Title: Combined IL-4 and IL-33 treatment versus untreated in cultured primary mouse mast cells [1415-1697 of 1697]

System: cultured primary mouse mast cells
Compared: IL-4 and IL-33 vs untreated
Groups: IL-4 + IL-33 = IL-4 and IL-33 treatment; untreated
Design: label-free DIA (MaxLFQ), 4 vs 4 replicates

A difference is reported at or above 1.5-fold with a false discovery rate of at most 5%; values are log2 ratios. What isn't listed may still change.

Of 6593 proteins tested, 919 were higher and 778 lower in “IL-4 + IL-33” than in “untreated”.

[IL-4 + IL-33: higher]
Symbol,Protein id,Description,Log2 fold change,Consistent replicates,q
Serinc3,Q9QZI9,Serine incorporator 3,+0.7,4/4,9e-05
Nt5c3a,Q9D020,Cytosolic 5'-nucleotidase 3A,+0.7,4/4,7e-05
Ndufab1,Q9CR21,"Acyl carrier protein, mitochondrial",+0.7,4/4,0.0004
Hprt1,P00493,Hypoxanthine-guanine phosphoribosyltransferase,+0.7,4/4,0.01
Fyb1,O35601,FYN-binding protein 1,+0.7,4/4,3e-05
Hdlbp,Q8VDJ3,Vigilin,+0.7,4/4,5e-05
Phax,Q9JJT9,Phosphorylated adapter RNA export protein,+0.7,4/4,0.008
Ercc1,P07903,DNA excision repair protein ERCC-1,+0.7,4/4,4e-05
Aldoc,P05063,Fructose-bisphosphate aldolase C,+0.7,4/4,0.0001
Ireb2,Q811J3,Iron-responsive element-binding protein 2,+0.7,4/4,0.001
Zng1,Q8VEH6,Zinc-regulated GTPase metalloprotein activator 1,+0.7,4/4,0.0004
Pgls,Q9CQ60,6-phosphogluconolactonase,+0.7,4/4,0.001
Uqcc2,Q9CQY6,Ubiquinol-cytochrome c reductase complex assembly factor 2,+0.7,4/4,0.0003
Hspa4l,P48722,Heat shock 70 kDa protein 4L,+0.7,4/4,1e-05
D17h6s53e,Q9Z1R4,Uncharacterized protein C6orf47 homolog,+0.7,4/4,2e-05
Cfap418,Q3UJP5,Cilia- and flagella-associated protein 418,+0.7,4/4,0.001
Sub1,P11031,Activated RNA polymerase II transcriptional coactivator p15,+0.7,4/4,6e-05
Snx5,Q9D8U8,Sorting nexin-5,+0.7,4/4,1e-05
Lman2,Q9DBH5,Vesicular integral-membrane protein VIP36,+0.7,4/4,0.001
Gmppb,Q8BTZ7,Mannose-1-phosphate guanylyltransferase catalytic subunit beta,+0.7,4/4,0.0004
Meaf6,Q2VPQ9,Chromatin modification-related protein MEAF6,+0.7,4/4,0.01
Ube2f,Q9CY34,NEDD8-conjugating enzyme UBE2F,+0.7,4/4,6e-05
Atp1b3,P97370,Sodium/potassium-transporting ATPase subunit beta-3,+0.7,4/4,7e-05
Hyou1,Q9JKR6,Hypoxia up-regulated protein 1,+0.7,4/4,7e-05
Zbtb8os,Q505B7,Protein archease,+0.7,4/4,5e-05
Tapbp,Q9R233,Tapasin,+0.7,4/4,0.001
Abhd14b,Q8VCR7,Putative protein-lysine deacylase ABHD14B,+0.7,4/4,0.008
Nsdhl,Q9R1J0,"Sterol-4-alpha-carboxylate 3-dehydrogenase, decarboxylating",+0.7,4/4,3e-05
Rps3a,P97351,Small ribosomal subunit protein eS1,+0.7,4/4,4e-05
Ggct,Q9D7X8,Gamma-glutamylcyclotransferase,+0.7,4/4,0.004
Banf1,O54962,Barrier-to-autointegration factor,+0.7,4/4,0.0007
Serpina3n,Q91WP6,Serine protease inhibitor A3N,+0.7,4/4,0.0003
Knstrn,Q9D9Z1,Small kinetochore-associated protein,+0.7,4/4,0.007
Whr1,Q9JHN8,Winged helix repair factor 1,+0.7,4/4,0.01
Plekhb2,Q9QZC7,Pleckstrin homology domain-containing family B member 2,+0.7,4/4,0.0001
Mlf2,Q99KX1,Myeloid leukemia factor 2,+0.7,4/4,4e-05
Spcs3,Q6ZWQ7,Signal peptidase complex subunit 3,+0.7,4/4,0.001
Fam117b,Q3U3E2,Protein FAM117B,+0.7,4/4,0.0009
Sh3bp1,P55194,SH3 domain-binding protein 1,+0.7,4/4,0.0001
Ppp2r2d,Q925E7,Serine/threonine-protein phosphatase 2A 55 kDa regulatory subunit B delta isoform,+0.7,4/4,0.0006
Bzw2,Q91VK1,eIF5-mimic protein 1,+0.7,4/4,2e-05
Lair1,Q8BG84,Leukocyte-associated immunoglobulin-like receptor 1,+0.7,4/4,0.002
H2-D1,P01899,"H-2 class I histocompatibility antigen, D-B alpha chain",+0.7,4/4,4e-05
Abi1,Q8CBW3,Abl interactor 1,+0.7,4/4,4e-05
Wdr77,Q99J09,Methylosome protein WDR77,+0.7,4/4,0.002
Fanci,Q8K368,Fanconi anemia group I protein homolog,+0.7,4/4,0.02
Atp6v1f,Q9D1K2,V-type proton ATPase subunit F,+0.7,4/4,3e-05
Itgb1,P09055,Integrin beta-1,+0.7,4/4,3e-05
Cdipt,Q8VDP6,CDP-diacylglycerol--inositol 3-phosphatidyltransferase,+0.7,4/4,0.003
Supt20h,Q7TT00,Transcription factor SPT20 homolog,+0.7,4/4,0.04
Ywhag,P61982,14-3-3 protein gamma,+0.7,4/4,0.0008
Creg1,O88668,Protein CREG1,+0.7,4/4,0.002
Eif1ad,Q3THJ3,Probable RNA-binding protein EIF1AD,+0.7,4/4,0.001
Ube2n,P61089,Ubiquitin-conjugating enzyme E2 N,+0.7,4/4,6e-05
Slc38a2,Q8CFE6,Sodium-coupled neutral amino acid symporter 2,+0.7,4/4,0.0002
Rpl14,Q9CR57,Large ribosomal subunit protein eL14,+0.7,4/4,0.0005
Gsk3b,Q9WV60,Glycogen synthase kinase-3 beta,+0.7,4/4,8e-05
Il17ra,Q60943,Interleukin-17 receptor A,+0.7,4/4,0.0003
Nt5c3b,Q3UFY7,7-methylguanosine phosphate-specific 5'-nucleotidase,+0.7,4/4,4e-05
Cacybp,Q9CXW3,Calcyclin-binding protein,+0.7,4/4,7e-05
Zc3h12a,Q5D1E7,Endoribonuclease ZC3H12A,+0.7,4/4,0.0008
Skap1,Q3UUV5,Src kinase-associated phosphoprotein 1,+0.7,4/4,0.0001
Scin,Q60604,Scinderin,+0.6,4/4,0.0004
Tax1bp1,Q3UKC1,Tax1-binding protein 1 homolog,+0.6,4/4,0.0007
Psmd8,Q9CX56,26S proteasome non-ATPase regulatory subunit 8,+0.6,4/4,5e-05
C4b,P01029,Complement C4-B,+0.6,4/4,0.006
Sting1,Q3TBT3,Stimulator of interferon genes protein,+0.6,4/4,6e-05
Crtc1,Q68ED7,CREB-regulated transcription coactivator 1,+0.6,4/4,0.001
Rundc1,Q0VDN7,RUN domain-containing protein 1,+0.6,4/4,0.01
Chd9,Q8BYH8,Chromodomain-helicase-DNA-binding protein 9,+0.6,4/4,0.03
Cib1,Q9Z0F4,Calcium and integrin-binding protein 1,+0.6,4/4,0.0001
Pura,P42669,Transcriptional activator protein Pur-alpha,+0.6,4/4,0.0004
Sh3glb1,Q9JK48,Endophilin-B1,+0.6,4/4,2e-05
Polb,Q8K409,DNA polymerase beta,+0.6,4/4,0.0005
Gmfb,Q9CQI3,Glia maturation factor beta,+0.6,4/4,2e-05
Bud13,Q8R149,BUD13 homolog,+0.6,4/4,0.0005
Mroh1,E0CZ22,Maestro heat-like repeat-containing protein family member 1,+0.6,4/4,0.0003
Ppp1r11,Q8K1L5,E3 ubiquitin-protein ligase PPP1R11,+0.6,4/4,0.001
Pde3b,Q61409,"cGMP-inhibited 3',5'-cyclic phosphodiesterase 3B",+0.6,4/4,0.0002
Ubl3,Q9Z2M6,Ubiquitin-like protein 3,+0.6,4/4,0.0004
Dnajc21,E9Q8D0,DnaJ homolog subfamily C member 21,+0.6,4/4,0.003
Slc7a5,Q9Z127,Large neutral amino acids transporter small subunit 1,+0.6,4/4,0.0008
Tmed9,Q99KF1,Transmembrane emp24 domain-containing protein 9,+0.6,4/4,0.001
Nek7,Q9ES74,Serine/threonine-protein kinase Nek7,+0.6,4/4,2e-05
Dnaja1,P63037,DnaJ homolog subfamily A member 1,+0.6,4/4,3e-05
Qsox1,Q8BND5,Sulfhydryl oxidase 1,+0.6,4/4,0.0006
Il4r,P16382,Interleukin-4 receptor subunit alpha,+0.6,4/4,0.0001
Ndufb7,Q9CR61,NADH dehydrogenase [ubiquinone] 1 beta subcomplex subunit 7,+0.6,4/4,0.0002
Gyg1,Q9R062,Glycogenin-1,+0.6,4/4,3e-05
Prkcsh,O08795,Glucosidase 2 subunit beta,+0.6,4/4,4e-05
Nedd4l,Q8CFI0,E3 ubiquitin-protein ligase NEDD4-like,+0.6,4/4,1e-05
Cant1,Q8VCF1,Soluble calcium-activated nucleotidase 1,+0.6,4/4,0.001
Lgals1,P16045,Galectin-1,+0.6,4/4,0.0001
Sash3,Q8K352,SAM and SH3 domain-containing protein 3,+0.6,4/4,0.0002
Rtn3,Q9ES97,Reticulon-3,+0.6,4/4,0.001
Degs1,O09005,Sphingolipid delta(4)-desaturase DES1,+0.6,4/4,0.0004
Acp1,Q9D358,Low molecular weight phosphotyrosine protein phosphatase,+0.6,4/4,0.0004
Uqcrb,Q9D855,Cytochrome b-c1 complex subunit 7,+0.6,4/4,0.0002
Gnptg,Q6S5C2,N-acetylglucosamine-1-phosphotransferase subunit gamma,+0.6,4/4,8e-05
Mrpl53,Q9D1H8,Large ribosomal subunit protein mL53,+0.6,4/4,0.002
Zdhhc5,Q8VDZ4,Palmitoyltransferase ZDHHC5,+0.6,4/4,0.0002
Gbp2,Q9Z0E6,Guanylate-binding protein 2,+0.6,4/4,0.003
Ifi35,Q9D8C4,Interferon-induced 35 kDa protein homolog,+0.6,4/4,3e-05
Xpnpep1,Q6P1B1,Xaa-Pro aminopeptidase 1,+0.6,4/4,4e-05
U2af1,Q9D883,Splicing factor U2AF 35 kDa subunit,+0.6,4/4,0.003
Capn7,Q9R1S8,Calpain-7,+0.6,4/4,0.001
Vps72,Q62481,Vacuolar protein sorting-associated protein 72 homolog,+0.6,4/4,0.001
Q9D7E4,Q9D7E4,UPF0449 protein C19orf25 homolog,+0.6,4/4,0.002
Rpa3,Q9CQ71,Replication protein A 14 kDa subunit,+0.6,4/4,0.002
Pdcl3,Q8BVF2,Phosducin-like protein 3,+0.6,4/4,0.0004
Cbr1,P48758,Carbonyl reductase [NADPH] 1,+0.6,4/4,0.0002
Elovl1,Q9JLJ5,Very long chain fatty acid elongase 1,+0.6,4/4,0.004
Ubl4a,P21126,Ubiquitin-like protein 4A,+0.6,4/4,0.0002
Ebag9,Q9D0V7,Receptor-binding cancer antigen expressed on SiSo cells,+0.6,4/4,0.0006
Ttc1,Q91Z38,Tetratricopeptide repeat protein 1,+0.6,4/4,0.0003
Hacd3,Q8K2C9,Very-long-chain (3R)-3-hydroxyacyl-CoA dehydratase 3,+0.6,4/4,0.001
Dek,Q7TNV0,Protein DEK,+0.6,4/4,0.007
Trip4,Q9QXN3,Activating signal cointegrator 1,+0.6,4/4,4e-05
St3gal4,Q91Y74,"CMP-N-acetylneuraminate-beta-galactosamide-alpha-2,3-sialyltransferase 4",+0.6,4/4,0.004
Nucb2,P81117,Nucleobindin-2,+0.6,4/4,0.0001
Sumf2,Q8BPG6,Inactive C-alpha-formylglycine-generating enzyme 2,+0.6,4/4,0.0002
Snd1,Q78PY7,Staphylococcal nuclease domain-containing protein 1,+0.6,4/4,7e-05
Mien1,Q9CQ86,Migration and invasion enhancer 1,+0.6,4/4,0.0001
Adgrl1,Q80TR1,Adhesion G protein-coupled receptor L1,+0.6,4/4,6e-05
Msmo1,Q9CRA4,Methylsterol monooxygenase 1,+0.6,4/4,0.0007
Erbin,Q80TH2,Erbin,+0.6,4/4,5e-05
Aoah,O35298,Acyloxyacyl hydrolase,+0.6,4/4,0.0003
Nup50,Q9JIH2,Nuclear pore complex protein Nup50,+0.6,4/4,0.001
Nagpa,Q8BJ48,N-acetylglucosamine-1-phosphodiester alpha-N-acetylglucosaminidase,+0.6,4/4,4e-05
Psmc6,P62334,26S proteasome regulatory subunit 10B,+0.6,4/4,0.0002
Bpnt2,Q80V26,"Golgi-resident adenosine 3',5'-bisphosphate 3'-phosphatase",+0.6,4/4,0.0005
Gnb1,P62874,Guanine nucleotide-binding protein G(I)/G(S)/G(T) subunit beta-1,+0.6,4/4,0.0001
Hddc2,Q3SXD3,5'-deoxynucleotidase HDDC2,+0.6,4/4,6e-05
Morf4l1,P60762,Mortality factor 4-like protein 1,+0.6,4/4,0.007
Mkrn1,Q9QXP6,E3 ubiquitin-protein ligase makorin-1,+0.6,4/4,0.0002
Abhd15,Q5F2F2,Protein ABHD15,+0.6,4/4,0.0005
Ctbs,Q8R242,Di-N-acetylchitobiase,+0.6,4/4,0.0005
Uchl5,Q9WUP7,Ubiquitin carboxyl-terminal hydrolase isozyme L5,+0.6,4/4,0.0002
Isg15,Q64339,Ubiquitin-like protein ISG15,+0.6,4/4,0.002
Thap11,Q9JJD0,THAP domain-containing protein 11,+0.6,4/4,0.007
Bcl10,Q9Z0H7,B-cell lymphoma/leukemia 10,+0.6,4/4,0.0003
Plpbp,Q9Z2Y8,Pyridoxal phosphate homeostasis protein,+0.6,4/4,0.0003
Papss2,O88428,Bifunctional 3'-phosphoadenosine 5'-phosphosulfate synthase 2,+0.6,4/4,4e-05
Arsa,P50428,Arylsulfatase A,+0.6,4/4,0.004
Vwa5a,Q99KC8,von Willebrand factor A domain-containing protein 5A,+0.6,4/4,0.002
Insr,P15208,Insulin receptor,+0.6,4/4,0.02
Pgd,Q9DCD0,"6-phosphogluconate dehydrogenase, decarboxylating",+0.6,4/4,8e-05
Ube2h,P62257,Ubiquitin-conjugating enzyme E2 H,+0.6,4/4,0.0002
Czib,Q8BHG2,CXXC motif containing zinc binding protein,+0.6,4/4,0.0001
Mex3c,Q05A36,RNA-binding E3 ubiquitin-protein ligase MEX3C,+0.6,4/4,0.04
Mcoln1,Q99J21,Mucolipin-1,+0.6,4/4,0.001
Rab1a,P62821,Ras-related protein Rab-1A,+0.6,4/4,0.0005
Stat5b,P42232,Signal transducer and activator of transcription 5B,+0.6,4/4,0.0001
Ncbp2,Q9CQ49,Nuclear cap-binding protein subunit 2,+0.6,4/4,0.01
Dnajc2,P54103,DnaJ homolog subfamily C member 2,+0.6,4/4,0.001
Anp32e,P97822,Acidic leucine-rich nuclear phosphoprotein 32 family member E,+0.6,4/4,0.0008
Dhcr7,O88455,7-dehydrocholesterol reductase,+0.6,4/4,0.001
Pdrg1,P59048,p53 and DNA damage-regulated protein 1,+0.6,4/4,0.01
Acta2/Actg2/Actc1,P62737,"Actin, aortic smooth muscle",+0.6,4/4,0.0002
Gstp1,P19157,Glutathione S-transferase P 1,+0.6,4/4,0.007
Rpl37a,P61514,Large ribosomal subunit protein eL43,+0.6,4/4,0.0005
Tmem205,Q91XE8,Transmembrane protein 205,+0.6,4/4,0.004
Susd6,Q8BGE4,Sushi domain-containing protein 6,+0.6,4/4,0.001
Creb1,Q01147,Cyclic AMP-responsive element-binding protein 1,+0.6,4/4,0.01
Mix23,Q8R3Q6,Protein MIX23,+0.6,4/4,0.0005
Commd3,Q63829,COMM domain-containing protein 3,+0.6,4/4,7e-05
Naxd,Q9CZ42,ATP-dependent (S)-NAD(P)H-hydrate dehydratase,+0.6,4/4,0.007
Ube2g1,P62254,Ubiquitin-conjugating enzyme E2 G1,+0.6,4/4,0.0002
Rps23,P62267,Small ribosomal subunit protein uS12,+0.6,4/4,6e-05
Carhsp1,Q9CR86,Calcium-regulated heat stable protein 1,+0.6,4/4,0.01
Nfatc2,Q60591,"Nuclear factor of activated T-cells, cytoplasmic 2",+0.6,4/4,0.0001
Rbm4,Q8C7Q4,RNA-binding protein 4,+0.6,4/4,0.0004
Mlec,Q6ZQI3,Malectin,+0.6,4/4,0.004
Derl1,Q99J56,Derlin-1,+0.6,4/4,0.0003
Zfp36l2,P23949,mRNA decay activator protein ZFP36L2,+0.6,4/4,0.0001
Atp2a2,O55143,Sarcoplasmic/endoplasmic reticulum calcium ATPase 2,+0.6,4/4,0.0002
Lcp1,Q61233,Plastin-2,+0.6,4/4,9e-05
Fn1,P11276,Fibronectin,+0.6,4/4,0.02
Stat5a,P42230,Signal transducer and activator of transcription 5A,+0.6,4/4,0.0002
Mia2,Q91ZV0,Melanoma inhibitory activity protein 2,+0.6,4/4,0.0003
Rpl29,P47915,Large ribosomal subunit protein eL29,+0.6,4/4,0.0009
Eloa,Q8CB77,Elongin-A,+0.6,4/4,0.0005
Lss,Q8BLN5,Lanosterol synthase,+0.6,4/4,8e-05
Taco1,Q8K0Z7,Translational activator of cytochrome c oxidase 1,+0.6,4/4,0.0005
Tubb4b,P68372,Tubulin beta-4B chain,+0.6,4/4,0.002
Sec13,Q9D1M0,Protein SEC13 homolog,+0.6,4/4,0.005
Psme1,P97371,Proteasome activator complex subunit 1,+0.6,4/4,4e-05
Sec61b,Q9CQS8,Protein transport protein Sec61 subunit beta,+0.6,4/4,0.0001
Bloc1s4,Q8VED2,Biogenesis of lysosome-related organelles complex 1 subunit 4,+0.6,4/4,0.002
Necap2,Q9D1J1,Adaptin ear-binding coat-associated protein 2,+0.6,4/4,7e-05
Lgals3,P16110,Galectin-3,+0.6,4/4,0.005
Pold4,Q9CWP8,DNA polymerase delta subunit 4,+0.6,4/4,0.01
Cracd,Q5PR69,Capping protein-inhibiting regulator of actin dynamics,+0.6,4/4,0.0008
Golga5,Q9QYE6,Golgin subfamily A member 5,+0.6,4/4,3e-05
Smim29,Q8R043,Small integral membrane protein 29,+0.6,4/4,0.005
Ddhd2,Q80Y98,Triacylglycerol hydrolase DDHD2,+0.6,4/4,0.0002

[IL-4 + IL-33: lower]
Gene name,Protein id,Protein name,Log2 fold change,Consistent replicates,q
Slc38a10,Q5I012,Solute carrier family 38 member 10,-0.6,4/4,9e-05
Taf1,Q80UV9,Transcription initiation factor TFIID subunit 1,-0.6,4/4,0.004
Sox5,P35710,Transcription factor SOX-5,-0.6,4/4,0.001
Spire1,A0A5H1ZRL1,Protein spire homolog 1,-0.6,4/4,0.001
Arhgap18,Q8K0Q5,Rho GTPase-activating protein 18,-0.6,4/4,0.0001
Dcaf6,Q9DC22,DDB1- and CUL4-associated factor 6,-0.6,4/4,0.0003
Sart3,Q9JLI8,"Spliceosome associated factor 3, U4/U6 recycling protein",-0.6,4/4,8e-05
Fli1,P26323,Friend leukemia integration 1 transcription factor,-0.6,4/4,6e-05
Bicra,F8VPZ9,BRD4-interacting chromatin-remodeling complex-associated protein,-0.6,4/4,0.001
Epb41l1,Q9Z2H5,Band 4.1-like protein 1,-0.6,4/4,0.0002
Cntln,A2AM05,Centlein,-0.6,4/4,0.003
Rps6ka4,Q9Z2B9,Ribosomal protein S6 kinase alpha-4,-0.6,4/4,5e-05
Ocrl,Q6NVF0,Inositol polyphosphate 5-phosphatase OCRL,-0.6,4/4,8e-05
Mtx1,P47802,Metaxin-1,-0.6,4/4,0.0001
Zbtb38,F6Z595,Zinc finger and BTB domain-containing 38,-0.6,4/4,0.001
Mtfr2,Q8VED8,Mitochondrial fission regulator 2,-0.6,4/4,0.02
Suz12,Q80U70,Polycomb protein Suz12,-0.6,4/4,0.03
Numa1,E9Q7G0,Nuclear mitotic apparatus protein 1,-0.6,4/4,5e-05
Dstyk,Q6XUX1,Dual serine/threonine and tyrosine protein kinase,-0.6,4/4,0.0005
Phip,Q8VDD9,PH-interacting protein,-0.6,4/4,0.0003
Znf280c,Q6P3Y5,Zinc finger protein 280C,-0.6,4/4,0.0007
Ppil2,Q9D787,RING-type E3 ubiquitin-protein ligase PPIL2,-0.6,4/4,5e-05
Nxf1,Q99JX7,Nuclear RNA export factor 1,-0.6,4/4,5e-05
Ncaph2,Q8BSP2,Condensin-2 complex subunit H2,-0.6,4/4,0.004
Sntb2,Q61235,Beta-2-syntrophin,-0.6,4/4,0.002
Kyat3,Q71RI9,Kynurenine--oxoglutarate transaminase 3,-0.6,4/4,0.003
Hsdl2,Q2TPA8,Hydroxysteroid dehydrogenase-like protein 2,-0.6,4/4,0.0008
Tmbim6,Q9D2C7,Bax inhibitor 1,-0.6,4/4,0.002
Peak1,Q69Z38,Inactive tyrosine-protein kinase PEAK1,-0.6,4/4,0.0009
Cabin1,G3X8Q1,Calcineurin-binding protein 1,-0.6,2/2,0.03
Sorbs1,Q62417,Sorbin and SH3 domain-containing protein 1,-0.6,4/4,0.005
Tnpo1,Q8BFY9,Transportin-1,-0.6,4/4,0.0002
Cyth3,O08967,Cytohesin-3,-0.6,4/4,6e-05
Znf219,Q6IQX8,Zinc finger protein 219,-0.6,4/4,0.0002
Psd4,Q8BLR5,PH and SEC7 domain-containing protein 4,-0.6,4/4,3e-05
Tacc3,Q9JJ11,Transforming acidic coiled-coil-containing protein 3,-0.6,4/4,0.008
Lmnb1,P14733,Lamin-B1,-0.6,4/4,0.0002
Macrod1,Q922B1,ADP-ribose glycohydrolase MACROD1,-0.6,2/2,0.03
Zswim8,Q3UHH1,Zinc finger SWIM domain-containing protein 8,-0.6,4/4,0.0002
Atr,Q9JKK8,Serine/threonine-protein kinase ATR,-0.6,4/4,0.03
Rcl1,Q9JJT0,RNA 3'-terminal phosphate cyclase-like protein,-0.6,4/4,0.001
Micu1,Q8VCX5,"Calcium uptake protein 1, mitochondrial",-0.6,4/4,0.0003
Hmox1,P14901,Heme oxygenase 1,-0.6,4/4,0.0008
Smc4,Q8CG47,Structural maintenance of chromosomes protein 4,-0.6,4/4,0.0008
Med24,Q99K74,Mediator of RNA polymerase II transcription subunit 24,-0.6,4/4,0.001
Ep400,Q8CHI8,E1A-binding protein p400,-0.6,4/4,0.001
Lemd3,Q9WU40,Inner nuclear membrane protein Man1,-0.6,4/4,3e-05
Ptar1,A0A494B9V8,Protein prenyltransferase alpha subunit repeat-containing 1,-0.6,4/4,0.008
Nono,Q99K48,Non-POU domain-containing octamer-binding protein,-0.6,4/4,0.0003
Dcps,Q9DAR7,m7GpppX diphosphatase,-0.6,4/4,0.0001
Cenpe,Q6RT24,Centromere-associated protein E,-0.6,3/3,0.01
Pcca,Q91ZA3,"Propionyl-CoA carboxylase alpha chain, mitochondrial",-0.6,4/4,0.0001
Arid4b,A2CG63,AT-rich interactive domain-containing protein 4B,-0.6,4/4,0.002
Dcaf10,A2AKB9,DDB1- and CUL4-associated factor 10,-0.6,4/4,0.003
Mrpl45,Q9D0Q7,Large ribosomal subunit protein mL45,-0.6,4/4,0.001
Adk,P55264,Adenosine kinase,-0.6,4/4,0.0002
Lpin1,Q91ZP3,Phosphatidate phosphatase LPIN1,-0.6,4/4,0.0002
Cflar,O35732,CASP8 and FADD-like apoptosis regulator,-0.6,4/4,0.02
Rfx7,F8VPJ6,DNA-binding protein RFX7,-0.6,4/4,0.005
Trnau1ap,Q80VC6,tRNA selenocysteine 1-associated protein 1,-0.6,3/3,0.007
Papolg,Q6PCL9,Poly(A) polymerase gamma,-0.6,3/3,0.02
Cenpu,Q8C4M7,Centromere protein U,-0.6,3/3,0.01
Rdh13,Q8CEE7,Retinol dehydrogenase 13,-0.6,4/4,0.0006
Iars2,Q8BIJ6,"Isoleucine--tRNA ligase, mitochondrial",-0.6,4/4,0.0008
Etfb,Q9DCW4,Electron transfer flavoprotein subunit beta,-0.6,4/4,0.0005
Pcnt,P48725,Pericentrin,-0.6,4/4,0.0007
Krba1,Q6NXZ1,Protein KRBA1,-0.6,3/3,0.02
Msh6,P54276,DNA mismatch repair protein Msh6,-0.6,4/4,0.0002
Dido1,Q8C9B9,Death-inducer obliterator 1,-0.6,4/4,8e-05
Mrps34,Q9JIK9,Small ribosomal subunit protein mS34,-0.6,4/4,0.0002
Pank3,Q8R2W9,Pantothenate kinase 3,-0.6,3/3,0.01
Ndufs3,Q9DCT2,"NADH dehydrogenase [ubiquinone] iron-sulfur protein 3, mitochondrial",-0.6,4/4,0.0004
Taf6,Q62311,Transcription initiation factor TFIID subunit 6,-0.6,4/4,0.002
Pcif1,P59114,mRNA (2'-O-methyladenosine-N(6)-)-methyltransferase,-0.6,4/4,0.003
Rgn,Q64374,Regucalcin,-0.6,3/3,0.05
Utp18,Q5SSI6,U3 small nucleolar RNA-associated protein 18 homolog,-0.6,4/4,0.0002
Leng1,Q9DB98,Leukocyte receptor cluster member 1 homolog,-0.6,4/4,0.009
Rreb1,Q3UH06,Ras-responsive element-binding protein 1,-0.6,4/4,0.0001
Ints7,Q7TQK1,Integrator complex subunit 7,-0.6,4/4,0.0002
B3gat3,P58158,Galactosylgalactosylxylosylprotein 3-beta-glucuronosyltransferase 3,-0.6,4/4,0.002
Iqgap2,Q3UQ44,Ras GTPase-activating-like protein IQGAP2,-0.6,4/4,0.008
Fbxo28,Q8BIG4,F-box only protein 28,-0.6,4/4,0.009
Smarcd1,Q61466,SWI/SNF-related matrix-associated actin-dependent regulator of chromatin subfamily D member 1,-0.6,4/4,0.002
Niban2,Q8R1F1,Protein Niban 2,-0.6,4/4,0.0004
Mob1b/Mob1a,Q8BPB0,MOB kinase activator 1B,-0.6,4/4,3e-05
Xpa,Q64267,DNA repair protein complementing XP-A cells homolog,-0.6,4/4,0.009
Qrich1,Q3UA37,Transcriptional regulator QRICH1,-0.6,4/4,0.0003